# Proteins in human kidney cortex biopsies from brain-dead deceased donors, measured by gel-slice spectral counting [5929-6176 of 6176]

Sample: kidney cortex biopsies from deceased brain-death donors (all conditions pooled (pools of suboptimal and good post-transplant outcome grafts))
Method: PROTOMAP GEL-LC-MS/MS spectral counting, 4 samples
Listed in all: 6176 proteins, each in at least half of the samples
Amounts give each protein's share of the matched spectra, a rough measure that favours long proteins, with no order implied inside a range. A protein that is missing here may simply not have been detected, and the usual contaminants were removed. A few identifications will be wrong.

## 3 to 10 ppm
AATF
ABCA2
ACSL6
ADAMTS5
ADCY6
ADGRF1
ADH4
AFAP1
AGO3
AHCTF1
AJUBA
ALG12
ANKRD24
APLP2
ARHGAP27
ARHGAP31
ARHGEF6
ARK2N
ARLN
ASCC1
ASCC3
ASH1L
ASPM
ATF2
ATP2A3
AVIL
BLTP2
BSDC1
BTNL9
CASP10
CCDC150
CCDC33
CCDC66
CCDC88A
CCL26
CD58
CDK7
CDS2
CEP131
CFAP44
CIBAR2
CLCN3
CRIM1
CST4
CTDSPL
CTTNBP2
DDX51
DKC1
DNAH8
DNHD1
DNLZ
DOCK10
DPP6
DYNC1I1
EFCAB5
ERBB3
FAM118B
FAM120C
FBLN2
FBXW5
FERMT1
FMN1
FMOD
GLRX2
GMNN
GPC6
GPCPD1
GRIP1
GRTP1
GSPT2
HECTD4
HEMK2
HEPHL1
HLCS
HMG20A
ICOSLG
IGKV2D-30/IGKV2-30
INTS10
IQCA1
IRAG2
IREB2
KATNB1
KCNH7
KCNJ16
KIF4A
KLHL11
KLHL38
KMT5B
KRR1
MAFF
MAGEB3
MAP4K5
MATN1
MAX
MCL1
MCM2
MCM6
MCRIP1
MEN1
METTL9
MGME1
MIGA1
MINDY2
MKRN2
MKRN3
MROH9
MSMO1
MTA1
MTARC1
MTMR3
MUSTN1
MYH13
NAA16
NAA30
NCF2
NCOR2
NINL
NIP7
NKIRAS1
NKRF
NSUN5
NUDT15
OTUD6B
OTULIN
PALD1
PDE6C
PHF14
PLA2R1
PLIN2
POLR2F
PPHLN1
PPIP5K1
PPP1R9A
PTAR1
PTPN14
PUM3
PWP2
PYROXD2
RAB3A
RAPGEF2
RBM33
RBPMS2
RCOR3
RECQL5
RFC2
RPAP1
RRP1B
RSL1D1
SCARB1
SDK1
SELENOP
SEPTIN1
SERAC1
SGCB
SHANK2
SLC10A2
SLC25A44
SLC7A7
SLC8A1
SMAD9
SNX14
SPATS2
SRGAP2
SSBP3
SSH1
STOX2
SULT1A3
TAF6L
TBC1D14
TBC1D8B
TCHH
TDRD5
TELO2
THG1L
THOC3
TMCO4
TMEM242
TOMM5
TOP1
TRAFD1
TRIM5
TSPAN7
TTC27
TTC28
TTC7A
TXNRD3
U2SURP
UBAP1
UBXN8
UNK
USP32
UTP18
VMP1
WAPL
WBP4
WDR20
WDR33
WIPF3
WWC1
XYLT1
ZBTB20
ZDHHC5
ZFAND1
ZFYVE19
ZFYVE21
ZNF181
ZNF320
ZNF735

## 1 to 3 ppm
ABO
AZU1
B3GLCT
BOLA1
CWC25
DCAF13
DEPDC5
DHFR
FKBP11
GRAMD2B
HBG1
HERC1
HNF4A
KHNYN
LONRF2
LPCAT1
MAP9
MIS18BP1
MLKL
MTMR11
ORC5
PPP1R16B
PRKD2
PRSS21
PTX3
REPS2
RIMOC1
RWDD2B
SCAF11
SDC3
SLC16A10
SMC6
SMG9
SNRPC
TMBIM6
TOP3B
TSPAN15
VSIG8
XIAP
ZFYVE27